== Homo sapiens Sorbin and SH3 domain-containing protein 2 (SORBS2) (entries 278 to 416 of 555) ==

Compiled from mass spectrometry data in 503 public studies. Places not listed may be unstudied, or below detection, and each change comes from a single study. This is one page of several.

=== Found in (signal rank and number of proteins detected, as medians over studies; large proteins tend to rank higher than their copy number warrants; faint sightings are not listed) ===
* Hep3B2.1-7 cells	#3800 of 6600 (1 study)
* renal proximal tubular epithelial cells (Homo sapiens with BK polyomavirus)	#4100 of 7500 (1 study)
* BT-474 cells	#4100 of 7300 (2 studies, 2800 to 5300)
* germinal vesicle oocytes	#3700 of 6000 (1 study)
* neural progenitor cells	#4100 of 7300 (3 studies, 1400 to 4300)
* bronchial epithelial cells (Homo sapiens with Severe acute respiratory syndrome-related coronavirus)	#3600 of 5400 (1 study)
* SNU-423 cells	#4000 of 6600 (1 study)
* choroid plexus organoids	#3900 of 6300 (1 study)
* bronchial epithelial cells (Homo sapiens with Severe acute respiratory syndrome coronavirus 2)	#3600 of 5400 (1 study)
* Mast97 cells	#4600 of 8700 (1 study)
* SaOS-2 cells	#4100 of 7000 (1 study)
* U251 cells	#4100 of 6600 (2 studies, 3300 to 4800)
* HMy2.C1R cells	#4400 of 7700 (1 study)
* SNU-387 cells	#4000 of 6300 (2 studies, 3000 to 5000)
* KM12 cells	#4100 of 6700 (1 study)
* jejunal mucosa	#4100 of 6400 (1 study)
* iPSC-derived dopaminergic neurons	#4800 of 8800 (1 study)
* osteosarcoma cells	#4300 of 7100 (1 study)
* differentiated neural progenitor cells	#4000 of 5900 (1 study)
* SW620 cells	#4500 of 6800 (3 studies, 3200 to 4500)
* 1321N1 cells	#5700 of 11000 (1 study)
* MDA-MB-468 cells	#5800 of 11000 (1 study)
* urothelial cells (Homo sapiens with BK polyomavirus)	#4800 of 7500 (1 study)
* SH-SY5Y cells	#5300 of 9000 (2 studies, 4600 to 6100)
* SK-MEL-28 cells	#5900 of 11000 (1 study)
* urothelial cells	#4900 of 7500 (1 study)
* patient-derived tumoroids	#4600 of 6600 (1 study)
* OVCAR-3 cells	#5400 of 8700 (2 studies, 5000 to 5800)
* Flp-In T-REx 293 cells	#5400 of 8300 (1 study)
* WM239A cells	#5000 of 7200 (1 study)
* HEK293 cells	#5500 of 8800 (4 studies, 5100 to 6100)
* KCNR cells	#5700 of 8700 (1 study)
* prostate cancer cells	#6100 of 9600 (1 study)
* JJN-3 cells	#5700 of 8400 (1 study)
* Huh7 cells	#6300 of 10000 (2 studies, 6000 to 6600)
* HCT116 cells	#6200 of 9000 (1 study)

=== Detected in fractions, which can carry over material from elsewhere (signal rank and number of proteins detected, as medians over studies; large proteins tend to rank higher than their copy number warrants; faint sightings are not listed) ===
* cerebral cortex, microvessels	#140 of 6100 (1 study)
* aorta, heparin cation exchange peak	#120 of 1900 (1 study)
* coronary artery endothelial cells, nucleus	#92 of 1200 (1 study)
* left ventricle, extracellular matrix	#41 of 190 (1 study)
* brain microvessels, microvessels	#130 of 1600 (1 study)
* iPSC-derived cardiomyocytes, culture medium	#170 of 1500 (1 study)
* angular gyrus, sarkosyl-insoluble fraction	#390 of 7500 (1 study)
* aorta, whole extract	#220 of 1200 (1 study)
* caudate nucleus, extracellular vesicles	#180 of 840 (1 study)
* liver, low-speed pellet	#530 of 3600 (1 study)
* hippocampus, RIPA buffer extract	#580 of 4200 (1 study)
* aorta, anion exchange late peak	#340 of 1200 (1 study)
* cerebral cortex, synaptoneurosomes	#930 of 5400 (1 study)
* retina, lysis buffer extract	#880 of 4400 (1 study)
* hippocampus, lysis buffer extract	#1100 of 4300 (1 study)
* retinal pigment epithelium, mitochondria-enriched fraction	#1100 of 4100 (1 study)
* HEK293 cells, mitochondria	#960 of 3200 (1 study)
* retina, RIPA buffer extract	#1200 of 4600 (1 study)
* angular gyrus, Sarkosyl-soluble fraction	#1200 of 4000 (1 study)

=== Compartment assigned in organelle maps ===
* nucleus (UniProt gives cytoplasm and perinuclear region)	NCI-H1568 cells, NCI-H2009 cells
* centrosome	HEK293 cells

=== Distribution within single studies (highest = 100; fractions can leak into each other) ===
* central nervous system cancer cell lines 100, skin cancer cell lines 73, liver cancer cell lines 61, soft tissue cancer cell lines 58, down to autonomic ganglia cancer cell lines 17
* HCC1569 cells 100, HCC70 cells 71, HCC1937 cells 35, BT-549 cells 27, down to LCC2 cells 16
* HCC1143 cells 100, CAL-51 cells 92, MDA-MB-157 cells 61, SUM149PT cells 52, down to MCF7 cells 21
* hepatocytes 100, liver sinusoidal endothelial cells 9, Kupffer cells 3, hepatic stellate cells 3
* embryonic stem cells 100, embryoid bodies 78, foreskin fibroblasts 55
* TT cells 100, SU.86.86 cells 42
* iPSC-derived endothelial cells 100, HUVEC 22, induced pluripotent stem cells 7
* PH5CH hepatocytes 100, HepG2 cells 95, SNU-387 cells 34, Hep3B cells 26, down to PLC/PRF/5 cells 1
* SK-MEL-147 cells 100, LPS141 cells 88, SK-MEL-2 cells 24, Jurkat cells 7
* HPAC cells 100, SW1990 cells 8, Panc 10.05 cells 2, PANC-1 cells 1
* PH5CH cells 100, HepG2 cells 96, PH5CM-LTb1 cells 91, SNU-387 cells 34, down to PLC/PRF/5 cells 1
* fractions of neural stem cells: nucleus 100, whole 33, cytosol 19
* fractions of aorta: whole extract 100, anion exchange early peak 31, anion exchange late peak 31
* fractions of aorta: heparin cation exchange peak 100, whole extract 63, anion exchange late peak 7

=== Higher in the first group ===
* human A375 melanoma cells | TYW2 knockout vs wild type | 3x (n=6)
* human A375 melanoma cells | gemcitabine (20 nM, 24 h) vs untreated | 1.5x (n=3)
* human A375 melanoma cells | riboflavin-deficient vs 1 µM riboflavin medium, 144 h | 2.5x (n=5)
* human A375 melanoma cells | CR-1-31-B (10 nM, 36 h) vs DMSO | 9.5x (n=4)
* BRAF-inhibitor-resistant human A375R melanoma cells selected with PLX4032 vs human A375 melanoma cells | BRAF-inhibitor-resistant A375R vs parental A375, both DMSO-treated | 5.3x (n=4)
* human ASC/TERT1 adipose-derived mesenchymal stem cells carrying an empty vector | osteogenic induction for 14 days vs growth medium (day 0), mock control cells | 2.2x (n=3)
* human ASC/TERT1 adipose-derived mesenchymal stem cells carrying a control shRNA vector | osteogenic induction for 14 days vs growth medium (day 0), control shRNA cells | 1.6x (n=3)
* primary normal human bronchial epithelial cells (NHBE) grown in culture | DZNep vs vehicle, mock-infected | 2x (n=6)
* primary normal human bronchial epithelial cells (NHBE) grown in culture | SARS-CoV infection vs mock, both vehicle-treated | 2.2x (n=6)
* primary normal human bronchial epithelial cells (NHBE) grown in culture | SARS-CoV-2 infection vs mock, both vehicle-treated | 2.2x (n=6)
* chondrocytes freshly isolated from knee cartilage of people with osteoarthritis | high-grade (degraded) vs low-grade (intact) cartilage from the same patients | 1.4x (n=68)
* primary human coronary artery endothelial cells cultured for 7 days | 1% O2 vs 20% O2 for 7 days | 1.6x (n=5)
* 10-week cortical organoids differentiated from human induced pluripotent stem cells vs human induced pluripotent stem cells (UCLiOO017-A-1 line) | cortical organoids (IDMA medium) vs undifferentiated iPSCs | 1.9x (n=3)
* 10-week cortical organoids differentiated from human induced pluripotent stem cells vs human induced pluripotent stem cells (UCLiOO017-A-1 line) | cortical organoids (BrainPhys medium) vs undifferentiated iPSCs | 2.8x (n=3)
* cultured human cells | FBL knockdown vs scrambled control, 48 h | 1.5x (n=3)
* cultured human cells | FBL knockdown vs scrambled control, 96 h | 1.5x (n=3)
* human HEK293 cells | ATP5F1B knockout vs wild type | 1.6x (n=3)
* human HEK293 cells | SDHA knockout vs control | 2.2x (n=3)
* human HepG2 cells | JMJD5 knockout vs wild type | 1.5x (n=3)
* human embryonic stem cell-derived skeletal muscle myotubes (GENEA016 line) differentiated in culture | follistatin vs untreated | 1.5x (n=3)
* human HMC3 microglial cells | narciclasine (24 h) vs DMSO | 1.9x (n=3)
* human HMC3 microglial cells | Torin2 (24 h) vs DMSO | 4.3x (n=3)
* induced hepatocytes differentiated from human iPSCs in culture vs human induced pluripotent stem cells | induced hepatocytes vs iPSCs, both control | quantified only in iHep control (n=5)
* human hiPSC-derived Ngn2-induced neurons vs human hiPSCs | Ngn2-induced neurons (18 days) vs hiPSCs | 3.1x (n=2)
* H9 human embryonic stem cells differentiating into induced neurons by NGN2 induction | day 10 vs day 0 of neuronal differentiation | 1.4x (n=2)
* H9 human embryonic stem cells differentiating into induced neurons by NGN2 induction | day 12 vs day 0 of neuronal differentiation | 1.6x (n=2)
* day-12 induced neurons derived from human H9 embryonic stem cells | FAM134A/B/C, TEX264 and CCPG1 quintuple knockout vs wild type | 1.4x (n=3)
* day-12 induced neurons derived from human H9 embryonic stem cells | ATG12 knockout vs wild type | 1.4x (n=3)
* human induced pluripotent stem cell-derived cells differentiated in culture toward cardiac lineage | day 14 vs day 8 of differentiation, healthy control lines | 14x (n=3)
* decellularized extracellular matrix deposited by iPSC-derived cardiac fibroblasts | pro-fibrotic conditions (no bFGF, higher seeding density) vs control (bFGF) | 5x (n=3)
* human iPSC-derived endothelial cells vs human induced pluripotent stem cells | iPSC-derived endothelial cells (day 21) vs undifferentiated iPSCs | 12x (n=3)
* human KOLF2.1J iPSCs differentiated into neurons in culture | day 3 of neuronal differentiation vs undifferentiated iPSCs | 2.6x (n=5)
* human KOLF2.1J iPSCs differentiated into neurons in culture | day 7 of neuronal differentiation vs undifferentiated iPSCs | 5.3x (n=5)
* human KOLF2.1J iPSCs differentiated into neurons in culture | day 10 of neuronal differentiation vs undifferentiated iPSCs | 7.3x (n=5)
* human KOLF2.1J iPSCs differentiated into neurons in culture | day 14 of neuronal differentiation vs undifferentiated iPSCs | 8.5x (n=5); this study has 2 more such comparisons
* human NGN3-inducible iPSC-derived neurons (NGN3m line) differentiated in culture | day 5 vs day 3 of doxycycline-induced NGN3 differentiation | quantified only in Day 5 (n=3)
* human Ff-I01 iPSCs differentiated into hepatocyte-like cells in 2D culture | day 11 of differentiation vs day 0 iPSCs | 3.3x (n=3)
* human Ff-I01 iPSCs differentiated into hepatocyte-like cells in 2D culture | day 13 of differentiation vs day 0 iPSCs | 6.1x (n=3)
* human Ff-I01 iPSCs differentiated into hepatocyte-like cells in 2D culture | day 17 of differentiation vs day 0 iPSCs | 18x (n=2)
* human Ff-I01 iPSCs differentiated into hepatocyte-like cells in 2D culture | day 21 of differentiation vs day 0 iPSCs | 14x (n=3)
* human K029A melanoma cells | chronic BRAF-inhibitor resistant vs parental, both DMSO-treated | 16x (n=3)
* formalin-fixed paraffin-embedded kidney transplant biopsies from patients | polyomavirus BK nephropathy vs stable graft function control | quantified only in BK nephropathy (n=5, technical repeats)
* immortalized human KM155C25 skeletal muscle satellite cells | differentiation day 3 (72 h) vs proliferating myoblasts (day -1) | 2.1x (n=3)
* immortalized human KM155C25 skeletal muscle satellite cells | differentiation day 4 (96 h) vs proliferating myoblasts (day -1) | 3.2x (n=3)
* human LUHMES cells differentiated towards neurons in culture | day 15 of differentiation vs day 0, wild type | quantified only in WT day 15 (n=3)
* human MCF10A cells | TGF-β1 (10 days) vs untreated | 1.3x (n=2)
* human MDA-MB-231 breast cancer cells | palbociclib (7 days) vs DMSO, in serum-containing medium | 2.4x (n=2)
* human MDA-MB-231 breast cancer cells | palbociclib (7 days) vs DMSO, serum-free medium for the last 24 h | 1.7x (n=3)
* human mesenchymal stem cells during induced adipogenic differentiation | day 2 vs day 0 of adipogenic induction, no inhibitor | 2.3x (n=3)
* primary human myotubes differentiated in culture from skeletal muscle myoblasts in serum-free medium | day 10 vs day 1 of differentiation, without IGF1 | 2.8x (n=4)
* primary human myotubes differentiated in culture from skeletal muscle myoblasts in serum-free medium | day 10 vs day 1 of differentiation, with IGF1 | 3.4x (n=4)
* human OCI-Ly18 diffuse large B cell lymphoma cells | DOT1L inhibitor plus EZH2 inhibitor vs DMSO | 1.8x (n=4)
* human PANC-1 pancreatic cancer cells | RMC-7977 (168 h) vs DMSO | 4.3x (n=3)
* human PaTu-8902 pancreatic cancer cells | 500 nM brequinar (7 days) vs DMSO | 1.5x (n=3)
* human PaTu-8902 pancreatic cancer cells | 5 uM brequinar (7 days) vs DMSO | 1.4x (n=3)
* immortalised non-neoplastic human PH5CH hepatocytes after six weeks of culture followed by a recovery period | long-term IFN-beta selection vs long-term mock treatment | 4.5x (n=3)
* human PSN1 pancreatic cancer cells | JNJ-64619178 plus indisulam (96 h) vs DMSO | 1.7x (n=8)
* in vitro differentiated human SGBS adipocytes | 10 µM TBBPA vs DMSO (8 days) | 1.7x (n=4)
* human SH-SY5Y neuroblastoma cells | differentiation for 10 days vs undifferentiated, wild type | 3.6x (n=3)
* human SK-HEP-1 hepatocellular carcinoma cells | 3D culture vs 2D culture | 1.9x (n=4)

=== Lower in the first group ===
* adrenal gland tissue from children | adrenocortical tumour vs normal adrenal tissue | 2.9x (n=32)
* surgically resected breast tissue from patients with triple-negative breast cancer | triple-negative breast tumor vs matched adjacent non-tumor tissue | 2.6x (n=9)
* brain microvessels isolated from post-mortem human cortex | development group (neonates and infants) vs children and adults | 1.9x (n=10)
* human CHLA-25 Ewing sarcoma cells with doxycycline-inducible EWSR1-ERG shRNA | doxycycline-induced EWSR1-ERG knockdown vs untreated | 1.8x (n=3)
* formalin-fixed paraffin-embedded tissue from colorectal cancer patients | primary colorectal cancer tumour vs normal colon tissue | 6.6x (n=16)
* colon tissue of patients with metastatic colorectal cancer | primary colorectal carcinoma vs normal adjacent mucosa | 6.7x (n=4)
* colon tissue from colorectal cancer patients | colorectal cancer tumor vs adjacent normal tissue | 3.9x (n=45)
* colon mucosa from surgical resections of humans | inflamed Crohn's disease vs non-IBD control | 3x (n=8)